# Targeted positive-mode metabolites in fasting plasma of dogs with idiopathic epilepsy before a dietary trial

Fasting heparin plasma was collected from pet dogs with drug-resistant idiopathic epilepsy. All dogs had eaten a standard maintenance diet for at least three weeks, and sampling took place just before they switched to a diet rich in medium chain triglycerides. These fats supply 6–12 carbon fatty acids that are oxidised rapidly and promote ketone production. Polar metabolites were quantified from a predefined compound list by liquid chromatography–mass spectrometry in positive ion mode.

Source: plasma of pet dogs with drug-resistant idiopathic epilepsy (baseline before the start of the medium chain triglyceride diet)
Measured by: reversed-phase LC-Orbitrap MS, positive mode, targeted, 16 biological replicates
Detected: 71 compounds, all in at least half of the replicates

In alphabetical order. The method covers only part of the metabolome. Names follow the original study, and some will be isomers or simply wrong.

1-Methylhistidine
3-Dehydroxycarnitine
3-Indolepropionic acid
3-Methyl-2-oxobutyric acid
5-Aminopentanoic acid
5-Hydroxyindoleacetic acid
Adenine
Adenosine
Alanine
Alpha-aminobutyric acid
Arginine
Asp-Phe
Biotin
CAR 16:0
CAR 2:0
CAR 4:0;DC
CAR 5:0
CAR 6:0
CAR DC3:0
CAR DC6:0
Carnitine
Carnosine
Choline
Citrulline
Creatine
Creatinine
Dimethylarginine
gamma-Glutamylphenylalanine
Glucose
Glutamic acid or N-Methyl-D-aspartic acid
Glutamine
Hypoxanthine
Imidazolepropionic acid
Indoleacetic acid
Inosine
Isoleucine
Kynurenic acid
Kynurenine
Leu-Phe
Leucine
LPC
Lysine
Methionine
N-Acetyl-beta-alanine
N-Acetylarginine
N-Acetylasparagine
N-Acetylleucine
N-Acetylmethionine
N-Acetyltryptophan
N-Acetyltyrosine
N6,N6,N6-Trimethyllysine
N6-Acetyllysine
N6-Methyladenosine
Nicotinic acid
Pantothenic acid
Phenylalanine
Proline
Pyroglutamic acid
Quinaldic acid
Serotonin
Spermidine
Spermine
Threonine
trans-4-Hydroxyproline
Trimethylamine
Tryptophan
Tyrosine
Urocanic acid
Valine
Xanthine
Xanthurenic acid

The panel covers many amino acids, short-, medium- and long-chain acylcarnitines with free carnitine, purine breakdown products such as hypoxanthine and xanthine, and the polyamines spermidine and spermine. The tryptophan–kynurenine pathway is well represented, with kynurenine, kynurenic acid, xanthurenic acid and quinaldic acid. Trimethylamine, imidazolepropionic acid and indolepropionic acid are largely produced by gut microbes, so they reflect the gut flora as well as the host.